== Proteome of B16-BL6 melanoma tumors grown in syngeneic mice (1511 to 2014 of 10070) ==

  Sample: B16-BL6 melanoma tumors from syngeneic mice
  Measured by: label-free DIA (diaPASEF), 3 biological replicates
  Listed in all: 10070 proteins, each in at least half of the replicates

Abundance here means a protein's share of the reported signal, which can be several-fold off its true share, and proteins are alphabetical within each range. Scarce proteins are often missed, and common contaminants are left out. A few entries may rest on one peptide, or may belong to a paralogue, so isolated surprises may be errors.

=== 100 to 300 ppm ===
  Aacs
  Aarsd1
  Abcd3
  Abcf2
  Abhd12
  Anxa3
  Arf6
  Arl6ip1
  Aspn
  Ca1
  Coasy
  Cope
  Cops2
  Csde1
  Csk
  Cstb
  Ctnna1
  Ddx27
  Dhrs1
  Ech1
  Eif3j2
  Elapor1
  Esyt1
  Fam3c
  Fermt2
  Fkbp5
  Ghitm
  Gpc1
  Gpd2
  Ighm
  Itgav
  Ivd
  Map3k5
  Map4
  Mep1b
  Mrpl50
  Pon1
  Scd2
  Serhl
  Slirp
  Smc3
  Srp54
  Srp9
  Tigd5
  Timm17b
  Timm8a1
  Tmx4
  Tnpo2
  Tomm34
  Tram1
  Ttc4
  Vbp1

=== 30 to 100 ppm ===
  Acad8
  Acot2
  Acsl1
  Acsl5
  Adam10
  Adam9
  Adipoq
  Adss2
  Aga
  Agpat3
  Agpat5
  Ahcyl2
  Aif1l
  Aimp2
  Ak1
  Aldh1l1
  Aldh3a2
  Alg10b
  Alg2
  Alg8
  Amacr
  Amdhd2
  Ankfy1
  Ano6
  Anp32e
  Aoc3
  Ap2a2
  Ap3m1
  Ap3s2
  Apip
  Appl2
  Aqp1
  Arfgef3
  Arfip1
  Arglu1
  Arhgef2
  Armc1
  Atg3
  Atl1
  Atl3
  Atp6v0a2
  Bcas2
  Bcat1
  Bcl2l13
  Bgn
  Bicd1
  Blmh
  Blvra
  Bpgm
  Bpnt1
  Brpf1
  Bzw2
  Ca3
  Ca6
  Cap2
  Cars1
  Cd36
  Cd68
  Cd82
  Cdc37
  Cdkn2c
  Cers5
  Ces1c
  Cfh
  Cfl2
  Chchd4
  Chpf
  Clpp
  Clpx
  Clu
  Clybl
  Cmpk1
  Cndp2
  Col1a2
  Copg2
  Cops3
  Cops5
  Coro1b
  Coro7
  Cox6c
  Cpd
  Cpox
  Cpsf6
  Crat
  Creld1
  Crtap
  Cstf2
  Ctps1
  Cul1
  Cul2
  Cuta
  Dbt
  Dcps
  Dctn5
  Ddx42
  Ddx46
  Dek
  Dgkh
  Dhodh
  Dhrs4
  Dkc1
  Dnaja4
  Dnajb1
  Dnajc11
  Dnajc19
  Dnmt1
  Dnpep
  Dpm3
  Drg2
  Ebna1bp2
  Echdc1
  Ecpas
  Edc4
  Eef1e1
  Ehd1
  Ehhadh
  Eif2a
  Eif2b5
  Eif4g2
  Eif5
  Emc8
  Emd
  Emilin1
  Eml2
  Endod1
  Erap1
  Erg28
  Ergic3
  Ermp1
  Ezr
  Fau
  Fcgr2
  Fcgrt
  Fen1
  Fmnl2
  Fv4
  Fxyd1
  Fzd7
  Fzr1
  Galm
  Galnt11
  Galnt2
  Gatd3
  Gbe1
  Gdi1
  Gdpd1
  Gemin5
  Gfus
  Glmp
  Glrx5
  Gls
  Gna13
  Gng10
  Gpaa1
  Gpd1
  Gsk3b
  Gspt1
  Gspt2
  Gsta4
  Gstm5
  Gtpbp4
  Gys1
  H2az1/H2az2
  H6pd
  Hacd2
  Hadh
  Hapln1
  Has1
  Hax1
  Hdgf
  Hgs
  Hmgb2
  Hmgcs1
  Hp1bp3
  Hsdl2
  Hspa14
  Hspbp1
  Htra2
  Igsf8
  Ikbip
  Imp4
  Inf2
  Ipo9
  Itga1
  Itga4
  Itih2
  Itih4
  Kpna3
  Kpna6
  Lamtor2
  Lamtor5
  Larp4
  Lemd2
  Lgals9
  Lnpk
  Lpcat2
  Lrrc47
  Lrrfip1
  Lsm6
  Lum
  Lypla1
  Macf1
  Man1a2
  Man2b2
  Manba
  Map1s
  Mapre1
  Mavs
  Me1
  Mgat2
  Mgat4b
  Mon2
  Mov10
  Mpp1
  Mri1
  Mrpl13
  Mrpl15
  Mrpl18
  Mrpl22
  Mrpl23
  Mrpl24
  Mrpl28
  Mrpl37
  Mrpl39
  Mrpl41
  Mrpl43
  Mrpl46
  Mrpl47
  Mrpl49
  Mrpl9
  Mrps15
  Mrps22
  Mrps23
  Mrps27
  Mrps6
  mt-Co3
  Mta1
  Mtch1
  Mtfp1
  Mvd
  Mvp
  Myo1b
  Myof
  Naa10
  Naa50
  Ncald
  Ncoa5
  Ndrg3
  Ndufa11
  Ndufa12
  Ndufa3
  Ndufa6
  Ndufb1
  Ndufs5
  Necap2
  Nherf1
  Nid1
  Nmral1
  Npepps
  Nploc4
  Nrdc
  Numa1
  Nup155
  Nup43
  Nup50
  Nup88
  Nup98
  Ogt
  P2rx4
  P3h2
  Pabpn1
  Pakap
  Pals2
  Parvb
  Pc
  Pcca
  Pcm1
  Pcmt1
  Pcyox1l
  Pcyt1b
  Pdcd11
  Pdk1
  Pdlim5
  Pds5b
  Pdxdc1
  Pex14
  Pfdn1
  Pfdn5
  Pitpnb
  Plaa
  Pld3
  Plin2
  Plxnb2
  Pmm2
  Pnp
  Poglut2
  Poldip2
  Polr2a
  Ppfibp1
  Ppme1
  Ppp1cb
  Ppp2ca
  Ppt2
  Preb
  Prkaca
  Prkag1
  Prkg1
  Prpf38a
  Prpf4
  Prpf6
  Prpsap2
  Psmd5
  Psmd9
  Psph
  Ptbp3
  Ptgds
  Pum3
  Rab22a
  Rab5a
  Rab8b
  Rad23a
  Rae1
  Ranbp3
  Rasal1
  Rbbp7
  Rbm15
  Rbm25
  Rbx1
  Rfc2
  Rfc4
  Rgs22
  Rhot2
  Rnpep
  Robo1
  Romo1
  Rpf2
  Rrm1
  RTRAF
  Rufy1
  S100a13
  Sae1
  Scamp4
  Scarb1
  Sccpdh
  Sco2
  Scrib
  Scyl1
  Sec23a
  Sec23b
  Sec23ip
  Sel1l
  Selenof
  Selenos
  Septin2
  Serinc1
  Serpina1e
  Sf1
  Sf3a2
  Sfxn2
  Slc25a17
  Slc25a20
  Slc25a24
  Slc25a40
  Slc38a1
  Smc1a
  Smc2
  Smc4
  Smchd1
  Smpd1
  Smu1
  Snrpb2
  Snrpc
  Snw1
  Snx1
  Snx12
  Snx6
  Sorbs1
  Sparc
  Srp68
  Srrm1
  Ssbp1
  Ssrp1
  Steap3
  Stoml3
  Stx8
  Sumo2
  Syne2
  Tacc1
  Tamm41
  Tapbp
  Tars3
  Tbc1d15
  Tbcd
  Tbrg4
  Thoc1
  Thoc2
  Thop1
  Thy1
  Tial1
  Timm22
  Timm29
  Timm9
  Tm4sf1
  Tmed1
  Tmem11
  Tmem161b
  Tmem165
  Tmem245
  Tmem254
  Tmem63b
  Tmem97
  Tnc
  Tns1
  Tom1
  Tomm22
  Tomm40
  Top2b
  Tpd52
  Tpd52l2
  Tpm2
  Tpp1
  Tra2b
  Trip12
  Troap
  Tuba1c
  Txndc17
  Ube2d3/Ube2d2
  Ube2v2
  Ubl4a
  Ubqln1
  Ubr5
  Ubxn1
  Ubxn4
  Uchl5
  Ufl1
  Ugdh
  Umps
  Usp39
  Usp7
  Vkorc1l1
  Vma22
  Vmp1
  Vps25
  Vwa5a
  Wasf2
  Wbp2
  Wdr77
  Wdr91
  Xpo1
  Yipf4
  Yipf5
  Ythdf3